## cheV, Chemotaxis protein CheV, Bacillus subtilis

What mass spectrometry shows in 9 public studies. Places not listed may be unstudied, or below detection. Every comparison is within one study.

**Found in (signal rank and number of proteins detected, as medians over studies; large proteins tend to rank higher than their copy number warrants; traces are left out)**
- pellicle biofilm	rank 330 of 2500 (1 study)
- cultured cells	rank 500 of 1700 (8 studies, middle half 420 to 650)

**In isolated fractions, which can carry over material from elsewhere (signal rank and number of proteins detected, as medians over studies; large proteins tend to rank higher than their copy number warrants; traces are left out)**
- cultured cells, soluble fraction	rank 490 of 1700 (1 study)

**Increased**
- Bacillus subtilis 168 cells grown in LB | transition phase vs late exponential phase, wild type | 2.1-fold (n=4)
- Bacillus subtilis 168 cells grown in LB | transition phase vs late exponential phase, ymcA deletion | 1.6-fold (n=4)

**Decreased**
- Bacillus subtilis PY79 cells with clean deletion of rsbRA-rsbS and all other stressosome components | 3% ethanol (60 min) vs untreated, in stressosome deletion strain | 1.9-fold (n=3)
- Bacillus subtilis PY79 cells with stop codons in rsbRA and rsbS and deletion of other stressosome components | 3% ethanol (60 min) vs untreated, in rsbRA/rsbS stop-codon strain | 1.9-fold (n=3)
- Bacillus subtilis cultures grown in LB medium at 37 °C | ymcA deletion vs wild type, before heat shock | 2.6-fold (n=3)
- Bacillus subtilis cultures grown in LB medium at 37 °C | ymcA deletion vs wild type, 60 min after shift to 54 °C | 2.9-fold (n=3)
- Bacillus subtilis 168 cells grown in LB | ymcA deletion vs wild type, late exponential phase | 2.6-fold (n=4)
- pellicle biofilm of Bacillus subtilis NCIB 3610 | 20 h vs 8 h of biofilm growth | 3.5-fold (n=3)
- pellicle biofilm of Bacillus subtilis NCIB 3610 | 32 h vs 8 h of biofilm growth | 6.9-fold (n=3)